Title: Human cancer-associated fibroblasts versus KRAS-mutant carcinoma cell lines: proteome comparison (rows 1–448 of 897)

Three cultured stromal lines were compared with nine KRAS-mutant lung, pancreatic and colorectal carcinoma lines grown in the same medium. The stromal lines were lung and colorectal cancer-associated fibroblasts and pancreatic stellate cells. The goal was to find proteins that distinguish tumour fibroblasts from the cancer cells themselves and might serve as stromal markers. Both groups combine several cell lines, so the comparison reflects cell lineage rather than a treatment.

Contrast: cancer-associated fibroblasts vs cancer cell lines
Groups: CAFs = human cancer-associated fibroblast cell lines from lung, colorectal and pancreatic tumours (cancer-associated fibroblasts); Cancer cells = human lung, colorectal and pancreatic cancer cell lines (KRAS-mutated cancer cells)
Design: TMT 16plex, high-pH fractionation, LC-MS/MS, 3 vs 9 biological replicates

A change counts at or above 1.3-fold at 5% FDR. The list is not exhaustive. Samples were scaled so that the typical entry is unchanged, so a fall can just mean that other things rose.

Of 6607 proteins compared, 511 were higher and 386 lower in “CAFs” than in “Cancer cells”.

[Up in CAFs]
THY1 — 190-fold, 3/3 agree
COL5A1 — 180-fold, 3/3 agree
PTGS1 — 150-fold, 3/3 agree
HSPB6 — 140-fold, 3/3 agree
RCN3 — 120-fold, 3/3 agree
PDGFRA — 100-fold, 3/3 agree
COL1A2 — 90-fold, 3/3 agree
LMOD1 — 88-fold, 3/3 agree
ACTG2 — 84-fold, 3/3 agree
COL6A2 — 79-fold, 3/3 agree
TAGLN — 78-fold, 3/3 agree
COL3A1 — 77-fold, 3/3 agree
CNN1 — 73-fold, 3/3 agree
IGFBP5 — 66-fold, 3/3 agree
COL5A2 — 62-fold, 3/3 agree
COL1A1 — 60-fold, 3/3 agree
SPARC — 60-fold, 3/3 agree
LAMA4 — 59-fold, 3/3 agree
COL6A3 — 59-fold, 3/3 agree
TNS1 — 56-fold, 3/3 agree
FN1 — 55-fold, 3/3 agree
RFTN1 — 53-fold, 3/3 agree
CTSK — 53-fold, 3/3 agree
CEMIP — 51-fold, 3/3 agree
PDLIM4 — 49-fold, 3/3 agree
ALDH1L2 — 49-fold, 3/3 agree
GSTM2 — 48-fold, 3/3 agree
MXRA8 — 48-fold, 3/3 agree
PDGFRB — 47-fold, 3/3 agree
MYL9 — 46-fold, 3/3 agree
FGF2 — 45-fold, 3/3 agree
LRP1 — 44-fold, 3/3 agree
GREM1 — 43-fold, 3/3 agree
IGFBP7 — 42-fold, 3/3 agree
FBN1 — 42-fold, 3/3 agree
FLNC — 39-fold, 3/3 agree
FAP — 37-fold, 3/3 agree
FILIP1L — 34-fold, 3/3 agree
COL12A1 — 34-fold, 3/3 agree
PALLD — 33-fold, 3/3 agree
CASP1 — 32-fold, 3/3 agree
VASN — 32-fold, 3/3 agree
MAP1A — 32-fold, 3/3 agree
MYLK — 31-fold, 3/3 agree
ADAMTS1 — 31-fold, 3/3 agree
COL4A1 — 31-fold, 3/3 agree
CES1 — 30-fold, 3/3 agree
TGFB1I1 — 30-fold, 3/3 agree
TMEM119 — 29-fold, 3/3 agree
CALD1 — 29-fold, 3/3 agree
ENSEMBL:ENSBTAP00000024146, (Bos taurus) similar to alpha-2-macroglobulin isoform 1 — 27-fold, 3/3 agree
DCN — 27-fold, 3/3 agree
COL6A1 — 26-fold, 3/3 agree
CTHRC1 — 25-fold, 3/3 agree
PCOLCE — 24-fold, 3/3 agree
PXDN — 24-fold, 3/3 agree
ENSEMBL:ENSBTAP00000007350, (Bos taurus) similar to Complement C4-A precursor — 23-fold, 3/3 agree
TPM1 — 23-fold, 3/3 agree
DPP4 — 23-fold, 3/3 agree
BST1 — 23-fold, 3/3 agree
GBP1 — 23-fold, 3/3 agree
RAB3B — 23-fold, 3/3 agree
PRKD1 — 21-fold, 3/3 agree
CRYAB — 21-fold, 3/3 agree
ITGA5 — 21-fold, 3/3 agree
ENSEMBL:ENSBTAP00000037665, (Bos taurus) similar to Pregnancy zone protein, partial — 20-fold, 3/3 agree
SPART — 20-fold, 3/3 agree
EHD2 — 20-fold, 3/3 agree
ARMCX2 — 20-fold, 3/3 agree
TRIM22 — 20-fold, 3/3 agree
ENG — 20-fold, 3/3 agree
GFPT2 — 19-fold, 3/3 agree
CARD16 — 19-fold, 3/3 agree
CNRIP1 — 18-fold, 3/3 agree
PDE5A — 18-fold, 3/3 agree
P3H3 — 17-fold, 3/3 agree
MRC2 — 17-fold, 3/3 agree
POSTN — 17-fold, 3/3 agree
NID2 — 17-fold, 3/3 agree
FSTL1 — 17-fold, 3/3 agree
AK5 — 16-fold, 3/3 agree
GNB4 — 16-fold, 3/3 agree
SELENOM — 15-fold, 3/3 agree
ADH1B — 15-fold, 3/3 agree
ACTN3 — 15-fold, 3/3 agree
MAP1B — 15-fold, 3/3 agree
PLOD2 — 14-fold, 3/3 agree
GPC6 — 14-fold, 3/3 agree
LOX — 13-fold, 3/3 agree
UCHL1 — 13-fold, 3/3 agree
GLIPR2 — 12-fold, 3/3 agree
COPZ2 — 12-fold, 3/3 agree
CCN1 — 12-fold, 3/3 agree
PTK7 — 11-fold, 3/3 agree
COL2A1 — 11-fold, 3/3 agree
EML1 — 11-fold, 3/3 agree
FKBP7 — 11-fold, 3/3 agree
NEXN — 11-fold, 3/3 agree
CSPG4 — 11-fold, 3/3 agree
CKAP4 — 11-fold, 3/3 agree
HSPG2 — 11-fold, 3/3 agree
MFGE8 — 11-fold, 3/3 agree
ARSB — 11-fold, 3/3 agree
ECM1 — 11-fold, 3/3 agree
MXRA7 — 11-fold, 3/3 agree
THBS1 — 10-fold, 3/3 agree
RND3 — 10-fold, 3/3 agree
DAB2 — 10-fold, 3/3 agree
EPB41L3 — 10-fold, 3/3 agree
TRPV2 — 10-fold, 3/3 agree
PDLIM2 — 10-fold, 3/3 agree
PLEKHO2 — 9.7-fold, 3/3 agree
HSPB8 — 9.5-fold, 3/3 agree
EVA1B — 9.4-fold, 3/3 agree
FERMT2 — 9.3-fold, 3/3 agree
SELENBP1 — 9.3-fold, 3/3 agree
MPDZ — 8.8-fold, 3/3 agree
TUBA1A — 8.6-fold, 3/3 agree
VPS35L — 8.6-fold, 3/3 agree
CELF2 — 8.5-fold, 3/3 agree
ARHGAP22 — 8.4-fold, 3/3 agree
TRAM2 — 8.3-fold, 3/3 agree
CERCAM — 8.2-fold, 3/3 agree
SIRPA — 8.2-fold, 3/3 agree
LMCD1 — 7.9-fold, 3/3 agree
TCIRG1 — 7.9-fold, 3/3 agree
TLN2 — 7.8-fold, 3/3 agree
CCN2 — 7.6-fold, 3/3 agree
CACNA2D1 — 7.5-fold, 3/3 agree
P3H1 — 7.5-fold, 3/3 agree
SERPINH1 — 7.4-fold, 3/3 agree
SMPD1 — 7.4-fold, 3/3 agree
FBLIM1 — 7.3-fold, 3/3 agree
GJA1 — 7.3-fold, 3/3 agree
TGFBI — 7.3-fold, 3/3 agree
LAMB2 — 7.2-fold, 3/3 agree
RRBP1 — 7.1-fold, 3/3 agree
SYNE1 — 7.1-fold, 3/3 agree
SYNPO — 7-fold, 3/3 agree
CNTNAP1 — 7-fold, 3/3 agree
GPX8 — 7-fold, 3/3 agree
ARSA — 6.9-fold, 3/3 agree
STARD5 — 6.8-fold, 3/3 agree
SERPINE2 — 6.8-fold, 3/3 agree
ANXA5 — 6.7-fold, 3/3 agree
MICAL2 — 6.7-fold, 3/3 agree
RBPMS — 6.6-fold, 3/3 agree
MAP1LC3A — 6.6-fold, 3/3 agree
DDX3Y — 6.6-fold, 3/3 agree
LAMC1 — 6.6-fold, 3/3 agree
PRAF2 — 6.5-fold, 3/3 agree
ANXA6 — 6.5-fold, 3/3 agree
TIMP1 — 6.4-fold, 3/3 agree
QSOX1 — 6.4-fold, 3/3 agree
CLIC4 — 6.3-fold, 3/3 agree
EMILIN1 — 6.2-fold, 3/3 agree
NUDT11 — 6.2-fold, 3/3 agree
P3H4 — 6.1-fold, 3/3 agree
TPM4 — 6.1-fold, 3/3 agree
ITGA4 — 6.1-fold, 3/3 agree
CRTAP — 6.1-fold, 3/3 agree
STOM — 6.1-fold, 3/3 agree
CCNDBP1 — 6-fold, 3/3 agree
TRIOBP — 6-fold, 3/3 agree
SSH1 — 6-fold, 3/3 agree
TMOD2 — 6-fold, 3/3 agree
SEC24D — 5.9-fold, 3/3 agree
PLSCR3 — 5.9-fold, 3/3 agree
P4HA1 — 5.9-fold, 3/3 agree
IGFBP4 — 5.9-fold, 3/3 agree
ARMC9 — 5.8-fold, 3/3 agree
NOTCH2 — 5.8-fold, 3/3 agree
EMB — 5.7-fold, 3/3 agree
PKD2 — 5.7-fold, 3/3 agree
ATP2B4 — 5.6-fold, 3/3 agree
TWSG1 — 5.6-fold, 3/3 agree
FLNA — 5.6-fold, 3/3 agree
ANKRD13A — 5.5-fold, 3/3 agree
PDLIM7 — 5.5-fold, 3/3 agree
PRKG1 — 5.5-fold, 3/3 agree
SMTN — 5.4-fold, 3/3 agree
WLS — 5.4-fold, 3/3 agree
VPS26C — 5.2-fold, 3/3 agree
C1orf198 — 5.2-fold, 3/3 agree
SERPINE1 — 5.2-fold, 3/3 agree
LOXL2 — 5.2-fold, 3/3 agree
TMEM263 — 5.1-fold, 3/3 agree
ZYX — 5.1-fold, 3/3 agree
CTIF — 5-fold, 3/3 agree
CDKN1A — 5-fold, 3/3 agree
LAMB1 — 5-fold, 3/3 agree
BPGM — 5-fold, 3/3 agree
PARVA — 4.9-fold, 3/3 agree
SGSH — 4.9-fold, 3/3 agree
NAV1 — 4.9-fold, 3/3 agree
LGALS1 — 4.9-fold, 3/3 agree
MGAT1 — 4.9-fold, 3/3 agree
TOP3A — 4.9-fold, 3/3 agree
SH3D19 — 4.9-fold, 3/3 agree
CYB5R3 — 4.8-fold, 3/3 agree
KANK2 — 4.8-fold, 3/3 agree
FAM114A1 — 4.7-fold, 3/3 agree
MBTPS1 — 4.7-fold, 3/3 agree
MVP — 4.7-fold, 3/3 agree
STARD13 — 4.7-fold, 3/3 agree
PLOD1 — 4.5-fold, 3/3 agree
FNDC3B — 4.5-fold, 3/3 agree
FAS — 4.5-fold, 3/3 agree
RAI14 — 4.5-fold, 3/3 agree
ZCCHC24 — 4.4-fold, 3/3 agree
BRD9 — 4.4-fold, 3/3 agree
CAVIN1 — 4.3-fold, 3/3 agree
SNX18 — 4.3-fold, 3/3 agree
NOTCH3 — 4.3-fold, 3/3 agree
LPP — 4.2-fold, 3/3 agree
TLN1 — 4.2-fold, 3/3 agree
STX12 — 4.2-fold, 3/3 agree
MYH11 — 4.2-fold, 3/3 agree
WWTR1 — 4.2-fold, 3/3 agree
BMP1 — 4.2-fold, 3/3 agree
DAPK3 — 4.1-fold, 3/3 agree
ILK — 4.1-fold, 3/3 agree
MYL6 — 4.1-fold, 3/3 agree
PLEC — 4.1-fold, 3/3 agree

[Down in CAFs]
SFN — 23-fold, 3/3 agree
EEF1A2 — 22-fold, 3/3 agree
PLS1 — 21-fold, 3/3 agree
TPD52 — 18-fold, 3/3 agree
PKP3 — 17-fold, 3/3 agree
PARD6B — 16-fold, 3/3 agree
SLC27A2 — 14-fold, 3/3 agree
ARHGAP27 — 14-fold, 3/3 agree
VAMP8 — 11-fold, 3/3 agree
PRXL2A — 11-fold, 3/3 agree
KRT8 — 11-fold, 3/3 agree
RBM47 — 9.5-fold, 3/3 agree
ITGB4 — 8.9-fold, 3/3 agree
FERMT1 — 8.5-fold, 3/3 agree
PM20D2 — 8.2-fold, 3/3 agree
KRT18 — 8-fold, 3/3 agree
FGD3 — 7.6-fold, 3/3 agree
PLCG2 — 7.6-fold, 3/3 agree
L1RE1 — 7.2-fold, 3/3 agree
GLB1L2 — 7.1-fold, 3/3 agree
KIAA1671 — 6.7-fold, 3/3 agree
TDRKH — 6.3-fold, 3/3 agree
ALDH5A1 — 6.1-fold, 3/3 agree
NDRG2 — 6-fold, 3/3 agree
TIMELESS — 5.9-fold, 3/3 agree
CCNB1 — 5.9-fold, 3/3 agree
YY1 — 5.8-fold, 3/3 agree
GMNN — 5.6-fold, 3/3 agree
RTKN — 5.6-fold, 3/3 agree
STRBP — 5.5-fold, 3/3 agree
TPX2 — 5.5-fold, 3/3 agree
RPS6KA1 — 5.2-fold, 3/3 agree
UBE2C — 5.2-fold, 3/3 agree
TOP2A — 5.1-fold, 3/3 agree
REEP6 — 5.1-fold, 3/3 agree
ITPK1 — 5-fold, 3/3 agree
AURKB — 5-fold, 3/3 agree
BIRC5 — 4.9-fold, 3/3 agree
CMIP — 4.8-fold, 3/3 agree
MANEAL — 4.8-fold, 3/3 agree
ECT2 — 4.6-fold, 3/3 agree
POU2F1 — 4.6-fold, 3/3 agree
BAIAP2L1 — 4.6-fold, 3/3 agree
L2HGDH — 4.6-fold, 3/3 agree
H3C15 — 4.5-fold, 3/3 agree
SHTN1 — 4.5-fold, 3/3 agree
DCTPP1 — 4.4-fold, 3/3 agree
AP1G2 — 4.4-fold, 3/3 agree
STK26 — 4.4-fold, 3/3 agree
ASB9 — 4.3-fold, 3/3 agree
PCBD1 — 4.2-fold, 3/3 agree
CIB1 — 4.2-fold, 3/3 agree
FANCI — 4.2-fold, 3/3 agree
NUSAP1 — 4.2-fold, 3/3 agree
SLCO4A1 — 4.1-fold, 2/2 agree
TK1 — 4.1-fold, 3/3 agree
CDCA2 — 4.1-fold, 3/3 agree
SCNM1 — 4.1-fold, 3/3 agree
RPIA — 4-fold, 3/3 agree
ZWINT — 4-fold, 3/3 agree
SHMT1 — 3.8-fold, 3/3 agree
NHERF1 — 3.8-fold, 3/3 agree
TAF1C — 3.8-fold, 3/3 agree
CDC20 — 3.8-fold, 3/3 agree
APOBEC3B — 3.7-fold, 3/3 agree
THNSL1 — 3.6-fold, 3/3 agree
BARD1 — 3.6-fold, 3/3 agree
HMCES — 3.5-fold, 3/3 agree
CDCA3 — 3.5-fold, 3/3 agree
MKI67 — 3.5-fold, 3/3 agree
HSD17B8 — 3.4-fold, 3/3 agree
YJU2 — 3.4-fold, 3/3 agree
UNG — 3.4-fold, 3/3 agree
PTER — 3.4-fold, 3/3 agree
CYRIB — 3.3-fold, 3/3 agree
DHODH — 3.3-fold, 3/3 agree
TACC3 — 3.2-fold, 3/3 agree
KIF18A — 3.2-fold, 3/3 agree
CDC7 — 3.2-fold, 3/3 agree
ALDH3A2 — 3.2-fold, 3/3 agree
ZNF768 — 3.2-fold, 3/3 agree
NOLC1 — 3.2-fold, 3/3 agree
TNFRSF10A — 3.1-fold, 3/3 agree
MAIP1 — 3.1-fold, 3/3 agree
POLR1G — 3.1-fold, 3/3 agree
MCM6 — 3.1-fold, 3/3 agree
PRIM1 — 3.1-fold, 3/3 agree
FANCD2 — 3.1-fold, 3/3 agree
KIF11 — 3.1-fold, 3/3 agree
AEBP2 — 3.1-fold, 3/3 agree
SLC29A1 — 3-fold, 3/3 agree
JADE2 — 3-fold, 3/3 agree
MCM4 — 3-fold, 3/3 agree
DNAAF5 — 3-fold, 3/3 agree
CFDP1 — 3-fold, 3/3 agree
AGPAT5 — 3-fold, 3/3 agree
H1-2 — 3-fold, 3/3 agree
AKAP1 — 3-fold, 3/3 agree
UBE2T — 3-fold, 3/3 agree
MRGBP — 2.9-fold, 3/3 agree
RECQL5 — 2.9-fold, 3/3 agree
SAC3D1 — 2.9-fold, 3/3 agree
USP3 — 2.9-fold, 3/3 agree
GTF2H4 — 2.9-fold, 3/3 agree
KIF18B — 2.9-fold, 3/3 agree
BUB1B — 2.9-fold, 3/3 agree
CHLSN — 2.8-fold, 3/3 agree
SAAL1 — 2.8-fold, 3/3 agree
ZNF787 — 2.8-fold, 3/3 agree
DDX47 — 2.8-fold, 3/3 agree
THEM6 — 2.8-fold, 3/3 agree
TRIM47 — 2.8-fold, 3/3 agree
PARP1 — 2.8-fold, 3/3 agree
MCM7 — 2.8-fold, 3/3 agree
RSRC1 — 2.7-fold, 3/3 agree
SMNDC1 — 2.7-fold, 3/3 agree
STAG2 — 2.7-fold, 3/3 agree
PFKFB2 — 2.7-fold, 3/3 agree
GINS3 — 2.7-fold, 3/3 agree
NKRF — 2.7-fold, 3/3 agree
NSUN2 — 2.7-fold, 3/3 agree
DSCC1 — 2.7-fold, 3/3 agree
NCAPD3 — 2.7-fold, 3/3 agree
TYSND1 — 2.7-fold, 3/3 agree
PTCD1 — 2.6-fold, 3/3 agree
CENPF — 2.6-fold, 3/3 agree
ORC2 — 2.6-fold, 3/3 agree
RCC2 — 2.6-fold, 3/3 agree
CBX3 — 2.6-fold, 3/3 agree
RPUSD3 — 2.6-fold, 3/3 agree
TKFC — 2.6-fold, 3/3 agree
CDCA8 — 2.6-fold, 3/3 agree
PHF6 — 2.6-fold, 3/3 agree
HPRT1 — 2.5-fold, 3/3 agree
NSUN5 — 2.5-fold, 3/3 agree
GINS2 — 2.5-fold, 3/3 agree
TFAM — 2.5-fold, 3/3 agree
RIF1 — 2.5-fold, 3/3 agree
DDX55 — 2.5-fold, 3/3 agree
PRMT3 — 2.5-fold, 3/3 agree
TAF5 — 2.5-fold, 3/3 agree
MCAT — 2.5-fold, 3/3 agree
DDX49 — 2.5-fold, 3/3 agree
BRI3BP — 2.5-fold, 3/3 agree
MCM3 — 2.5-fold, 3/3 agree
UHRF1 — 2.5-fold, 3/3 agree
MCM5 — 2.5-fold, 3/3 agree
RNASEH2A — 2.4-fold, 3/3 agree
WDHD1 — 2.4-fold, 3/3 agree
SORD — 2.4-fold, 3/3 agree
CHORDC1 — 2.4-fold, 3/3 agree
CLSPN — 2.4-fold, 3/3 agree
ZNHIT6 — 2.4-fold, 3/3 agree
XPO5 — 2.4-fold, 3/3 agree
GGCT — 2.4-fold, 3/3 agree
TAF4 — 2.4-fold, 3/3 agree
POLD2 — 2.4-fold, 3/3 agree
NIP7 — 2.4-fold, 3/3 agree
ZNF280C — 2.4-fold, 3/3 agree
WDR12 — 2.4-fold, 3/3 agree
MSH6 — 2.4-fold, 3/3 agree
NLE1 — 2.4-fold, 3/3 agree
POLRMT — 2.4-fold, 3/3 agree
LIG1 — 2.4-fold, 3/3 agree
HTATSF1 — 2.4-fold, 3/3 agree
CKAP2 — 2.3-fold, 3/3 agree
ZNF131 — 2.3-fold, 3/3 agree
SUZ12 — 2.3-fold, 3/3 agree
GTPBP10 — 2.3-fold, 3/3 agree
PSME3IP1 — 2.3-fold, 3/3 agree
GTPBP4 — 2.3-fold, 3/3 agree
BEND3 — 2.3-fold, 3/3 agree
MBD3 — 2.3-fold, 3/3 agree
CMSS1 — 2.3-fold, 3/3 agree
BRIX1 — 2.3-fold, 3/3 agree
ARHGAP11A — 2.3-fold, 3/3 agree
AHCY — 2.3-fold, 3/3 agree
SLC25A5 — 2.3-fold, 3/3 agree
FKBP4 — 2.3-fold, 3/3 agree
ALYREF — 2.3-fold, 3/3 agree
CTDSPL2 — 2.3-fold, 3/3 agree
ZC3H11A — 2.3-fold, 3/3 agree
ACTR5 — 2.3-fold, 3/3 agree
ZNF326 — 2.3-fold, 3/3 agree
RBM8A — 2.3-fold, 3/3 agree
BRCA1 — 2.3-fold, 3/3 agree
GTF3C2 — 2.3-fold, 3/3 agree
GFM1 — 2.3-fold, 3/3 agree
UIMC1 — 2.3-fold, 3/3 agree
SBNO1 — 2.3-fold, 3/3 agree
CTCF — 2.3-fold, 3/3 agree
CLNS1A — 2.3-fold, 3/3 agree
CDK1 — 2.3-fold, 3/3 agree
COX15 — 2.3-fold, 3/3 agree
MED6 — 2.2-fold, 3/3 agree
RRP7A — 2.2-fold, 3/3 agree
PPM1G — 2.2-fold, 3/3 agree
WAC — 2.2-fold, 3/3 agree
PABPN1 — 2.2-fold, 3/3 agree
PMS2 — 2.2-fold, 3/3 agree
ZNF830 — 2.2-fold, 3/3 agree
FAM199X — 2.2-fold, 3/3 agree
RCC1 — 2.2-fold, 3/3 agree
URB1 — 2.2-fold, 3/3 agree
MTERF3 — 2.2-fold, 3/3 agree
WDR75 — 2.2-fold, 3/3 agree
HSPD1 — 2.2-fold, 3/3 agree
HDAC1 — 2.2-fold, 3/3 agree
POLR1E — 2.2-fold, 3/3 agree
ATAD2 — 2.2-fold, 3/3 agree
TBRG4 — 2.2-fold, 3/3 agree
SSRP1 — 2.2-fold, 3/3 agree
ID1 — 2.2-fold, 3/3 agree
TCOF1 — 2.2-fold, 3/3 agree
DDX27 — 2.2-fold, 3/3 agree
SRPK1 — 2.2-fold, 3/3 agree
COQ9 — 2.2-fold, 3/3 agree
NOL11 — 2.1-fold, 3/3 agree
KMT2A — 2.1-fold, 3/3 agree
RBM27 — 2.1-fold, 3/3 agree
CSE1L — 2.1-fold, 3/3 agree
MIS12 — 2.1-fold, 3/3 agree
QSER1 — 2.1-fold, 3/3 agree
POGK — 2.1-fold, 3/3 agree

Proteins higher in the fibroblasts include many collagens, fibronectin, SPARC, and the receptors PDGFRA and PDGFRB. They also include smooth-muscle contractile proteins (CNN1, ACTG2, LMOD1, TAGLN) and the small heat shock protein HSPB6 and cyclooxygenase PTGS1. Proteins lower in the fibroblasts are epithelial ones such as KRT8, KRT18, SFN, ITGB4 and PKP3, together with cell-cycle proteins like CCNB1 and geminin, consistent with faster-dividing cancer lines. The differences reflect cell type in culture and need not match fibroblast behaviour inside tumours.